Uncharacterized protein C14orf119 (C14orf119), Homo sapiens [Q9NWQ9]

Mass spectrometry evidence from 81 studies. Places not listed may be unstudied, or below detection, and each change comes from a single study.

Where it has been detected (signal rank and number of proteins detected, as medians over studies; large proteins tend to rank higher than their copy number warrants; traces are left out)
jejunal enteroids; no. 2400 of 6700 (1 study)
cancer cell lines; no. 2600 of 6600 (1 study)
neutrophils; no. 1700 of 2500 (1 study)
cancer-associated fibroblasts; no. 2700 of 6400 (1 study)
HepG2 cells; no. 3100 of 6800 (4 studies, 2200 to 5000)
A431 cells; no. 2600 of 4400 (1 study)
embryonic stem cells; no. 3400 of 7200 (1 study)
BT-474 cells; no. 3900 of 8000 (2 studies, 2700 to 5100)
U2OS cells; no. 3800 of 7600 (3 studies, 3400 to 6600)
cardiac endothelial cells; no. 4100 of 8400 (1 study)
HUVEC; no. 4200 of 8900 (2 studies, 3900 to 4500)
HaCaT cells (Homo sapiens with Human alphaherpesvirus 1); no. 3400 of 5800 (1 study)
Flp-In 293 cells; no. 3900 of 7700 (1 study)
SW480 cells; no. 4100 of 8500 (3 studies, 2900 to 4600)
HFFF-TERT fibroblasts; no. 3400 of 5700 (1 study)
aortic smooth muscle cells; no. 3300 of 5300 (1 study)
lung endothelial cells; no. 4200 of 8500 (1 study)
aortic endothelial cells; no. 4300 of 8600 (1 study)
blood outgrowth endothelial cells; no. 4300 of 8300 (1 study)
mammary xenograft tumor (Homo sapiens with Mus musculus); no. 4300 of 8300 (1 study)
kidney endothelial cells; no. 4400 of 8500 (1 study)
brain endothelial cells; no. 4400 of 8500 (1 study)
colon organoids; no. 4000 of 6800 (1 study)
liver endothelial cells; no. 4400 of 8400 (1 study)
HFFF-TERT fibroblasts (Homo sapiens with human cytomegalovirus); no. 3700 of 5800 (1 study)
HFFF-TERT fibroblasts (Homo sapiens with Vaccinia virus); no. 3800 of 5800 (1 study)
hTERT RPE-1 cells; no. 4400 of 7800 (2 studies, 3700 to 5100)
MCF7 and T47D cells; no. 4300 of 7400 (1 study)
lymphoma cell lines; no. 5000 of 9100 (1 study)
MDA-MB-231 cells; no. 4500 of 7700 (3 studies, 3000 to 4900)
A549 cells; no. 4800 of 8600 (4 studies, 3400 to 5900)
THP-1 macrophages (Homo sapiens with Vaccinia virus); no. 4500 of 7200 (1 study)
dermal microvascular endothelial cells; no. 4300 of 6700 (2 studies, 4100 to 4500)
MRC-5 cells (Homo sapiens with Simian adenovirus Y25 with Severe acute respiratory syndrome coronavirus 2); no. 4100 of 5900 (1 study)
colorectal cancer organoids; no. 4200 of 6200 (1 study)
fibroblasts; no. 4600 of 7300 (1 study)
HFFF2 cells (Homo sapiens with Human betaherpesvirus 5); no. 4500 of 6800 (1 study)
HT-1080 cells; no. 5100 of 8900 (1 study)
fibroblasts (Homo sapiens with Murine respirovirus); no. 4700 of 7300 (1 study)
iPSC-derived cardiomyocytes; no. 5800 of 11000 (1 study)
MCF10A cells; no. 5100 of 8400 (2 studies, 4500 to 5700)
A549 cells (Homo sapiens with Simian adenovirus Y25 with Severe acute respiratory syndrome coronavirus 2); no. 4400 of 6400 (1 study)
1321N1 cells; no. 5800 of 11000 (1 study)
endothelial colony forming cells; no. 5100 of 8300 (1 study)
HFFF2 cells; no. 4600 of 6700 (1 study)
SNU-C5 cells; no. 5100 of 8000 (1 study)
induced pluripotent stem cells; no. 5100 of 8000 (2 studies, 4800 to 5400)
SNU-C5 cells (Homo sapiens with Escherichia coli); no. 5500 of 9100 (1 study)
WM239A cells; no. 4900 of 7100 (1 study)
Huh7 cells; no. 6000 of 10000 (2 studies, 5700 to 6200)
1BR3-hTERT cells; no. 5100 of 7400 (1 study)
HaCaT cells; no. 5400 of 8400 (3 studies, 3000 to 5600)
HEK293 cells; no. 6000 of 10000 (2 studies, 5900 to 6100)
MDA-MB-468 cells; no. 6200 of 11000 (1 study)
PC-3 cells; no. 5500 of 8300 (2 studies, 4900 to 6200)
HCT116 cells; no. 5900 of 9300 (2 studies, 5100 to 6600)
PANC-1 cells; no. 5600 of 8200 (2 studies, 5500 to 5700)
RC-K8 cells; no. 5400 of 7800 (1 study)
iPSC-derived dopaminergic neurons; no. 5800 of 8800 (1 study)
ARPE-19 cells; no. 5800 of 8300 (1 study)
kidney tubular epithelial cells; no. 6100 of 9200 (1 study)
DLD-1 cells; no. 6200 of 9300 (2 studies, 6200 to 6300)
PSN1 cells; no. 6100 of 8900 (1 study)
HT-29 cells; no. 6300 of 9400 (2 studies, 6100 to 6500)
SK-MEL-28 cells; no. 7300 of 11000 (1 study)

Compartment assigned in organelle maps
cytosol, including cytoskeleton (UniProt gives mitochondrion); MCF7 cells

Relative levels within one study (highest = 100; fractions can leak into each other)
LCC2 cells 100, HCC1954 cells 77, HCC1937 cells 76, BT-549 cells 66, down to HCC1569 cells 40
HCC1143 cells 100, MCF7 cells 72, BT-20 cells 67, CAL-51 cells 64, down to T47D cells 27
NALM-16 cells 100, A3 cells 98, COG-LL-332h cells 77, Jurkat cells 75, down to 380 cells 32

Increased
influenza A virus infection (18 h) vs mock [human A549 cells]: 1.5× (n=3)
MG132 vs DMSO in complete medium [human HEK293T cells]: 3.8× (n=4)
MG132 vs DMSO in cysteine-free medium [human HEK293T cells]: 2.7× (n=4)
8 uM Bortezomib (4 h) vs untreated, proliferative cells [human IMR90 lung fibroblasts]: 1.5× (n=4)
3 nM carfilzomib (16 h) vs DMSO [human OPM2 multiple myeloma cells]: 1.5× (n=3)
tRNALeu(TAA) transfection vs no tRNA, both with 100 nM camptothecin [human TOV-112D ovarian cancer cells treated with transfection reagent]: 1.9× (n=3)

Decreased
gefitinib (48 h) vs untreated, both with control siRNA [human A431 epidermoid carcinoma cells]: 1.4× (n=3)
gefitinib (48 h) vs untreated, both with BCL6 siRNA [human A431 epidermoid carcinoma cells]: 1.4× (n=3)
PR8 wild-type influenza A virus infection vs mock [human A549 cells]: quantified only in mock (n=6)
A. baumannii outer membrane vesicles (100 μg/ml, 3 h) vs PBS [human A549 lung epithelial cells]: 2.9× (n=5)
ancestral SARS-CoV-2 (3 days) vs UV-inactivated ancestral virus [human Calu-3 lung adenocarcinoma cells]: 1.3× (n=3)
ancestral SARS-CoV-2 (3 days) vs not infected [human Calu-3 lung adenocarcinoma cells]: 1.4× (n=3)
alpha variant SARS-CoV-2 (3 days) vs not infected [human Calu-3 lung adenocarcinoma cells]: 1.5× (n=3)
STBD1 siRNA knockdown vs control siRNA [human clear cell renal cell carcinoma (ccRCC) cell line cells]: 1.6× (n=3)
embryoid body differentiation vs undifferentiated stem cells [embryoid bodies differentiated from human HS980 embryonic stem cells vs human HS980 embryonic stem cells]: 1.8× (n=3)
YRDC knockdown vs control knockdown, both in high threonine medium [human GSC456 glioblastoma stem cells]: 1.5× (n=4)
CB039 (24 h) vs DMSO [human HCT-116 colon cancer cells]: 2.2× (n=4)
CB093 (24 h) vs DMSO [human HCT-116 colon cancer cells]: 1.7× (n=4)
MVA infection (4 h) vs mock-infected [human HFFF-TERT telomerase-immortalised foreskin fibroblasts]: 1.6× (n=2)
MVA infection (8 h) vs mock-infected [human HFFF-TERT telomerase-immortalised foreskin fibroblasts]: 2.4× (n=2)
MVA infection (12 h) vs mock-infected [human HFFF-TERT telomerase-immortalised foreskin fibroblasts]: 3.7× (n=2)
MVA infection (18 h) vs mock-infected [human HFFF-TERT telomerase-immortalised foreskin fibroblasts]: 4.6× (n=2)
MVA infection with cytosine arabinoside (18 h) vs mock-infected [human HFFF-TERT telomerase-immortalised foreskin fibroblasts]: 2.2× (n=2)
serum starvation (0.01% FBS, 1 day) vs complete medium [proliferative early-passage human IMR90 lung fibroblasts]: 1.7× (n=3)
Ngn2-induced neurons (18 days) vs hiPSCs [human hiPSC-derived Ngn2-induced neurons vs human hiPSCs]: 17× (n=2)
day 7 of differentiation vs day 0 iPSCs [human Ff-I01 iPSCs differentiated into hepatocyte-like cells in 2D culture]: 1.6× (n=3)
day 9 of differentiation vs day 0 iPSCs [human Ff-I01 iPSCs differentiated into hepatocyte-like cells in 2D culture]: 1.6× (n=3)
day 11 of differentiation vs day 0 iPSCs [human Ff-I01 iPSCs differentiated into hepatocyte-like cells in 2D culture]: 1.6× (n=3)
day 13 of differentiation vs day 0 iPSCs [human Ff-I01 iPSCs differentiated into hepatocyte-like cells in 2D culture]: 2.2× (n=3); this study has 2 more such comparisons
differentiation day 2 (48 h) vs proliferating myoblasts (day -1) [immortalized human KM155C25 skeletal muscle satellite cells]: 1.4× (n=3)
differentiation day 3 (72 h) vs proliferating myoblasts (day -1) [immortalized human KM155C25 skeletal muscle satellite cells]: 1.5× (n=3)
differentiation day 4 (96 h) vs proliferating myoblasts (day -1) [immortalized human KM155C25 skeletal muscle satellite cells]: 1.4× (n=3)
IFNγ (250 U/ml, 48 h) vs untreated [human MD55A3 melanoma cells]: quantified only in Untreated (n=2)
IFN-γ (24 h) vs no IFN-γ, both with negative control siRNA [human NCI-H1944 lung adenocarcinoma cells]: 1.5× (n=3)
IFN-γ (48 h) vs no IFN-γ, both with negative control siRNA [human NCI-H1944 lung adenocarcinoma cells]: 1.6× (n=3)
IFN-γ (24 h) vs no IFN-γ, both with PTP4A1 siRNA [human NCI-H1944 lung adenocarcinoma cells]: 1.6× (n=3)
IFN-γ (48 h) vs no IFN-γ, both with PTP4A1 siRNA [human NCI-H1944 lung adenocarcinoma cells]: 1.5× (n=3)
PRLX-93936 (500 nM, 10 h) vs DMSO [human PANC-1 pancreatic cancer cells]: 2.5× (n=3)
day 3 vs day 0 of neuronal induction, 2D culture [human ReNcell neural stem cells differentiated into neurons]: 2.4× (n=2)
day 8 vs day 0 of neuronal induction, 2D culture [human ReNcell neural stem cells differentiated into neurons]: 1.8× (n=2)
day 18 vs day 0 of neuronal induction, 2D culture [human ReNcell neural stem cells differentiated into neurons]: 1.7× (n=2)
day 3 vs day 0 of neuronal induction, 3D culture [human ReNcell neural stem cells differentiated into neurons]: 1.8× (n=2); this study has 2 more such comparisons
MVA infection (4 h) vs mock-infected (4 h) [PMA-differentiated human THP-1 macrophages]: 2.2× (n=2)
MVA infection (12 h) vs mock-infected (12 h) [PMA-differentiated human THP-1 macrophages]: 5× (n=2)
MVA infection with cytosine arabinoside (12 h) vs mock-infected (12 h) [PMA-differentiated human THP-1 macrophages]: 4.4× (n=2)
heat-inactivated MVA (12 h) vs mock-infected (12 h) [PMA-differentiated human THP-1 macrophages]: 1.5× (n=2)

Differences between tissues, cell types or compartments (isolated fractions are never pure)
nucleus vs cytosol, resting cells [Homo sapiens CD4+ T cells]: 6.8× lower (n=3)
membrane/organelle fraction vs cytosol, resting cells [Homo sapiens CD4+ T cells]: 3.1× lower (n=3)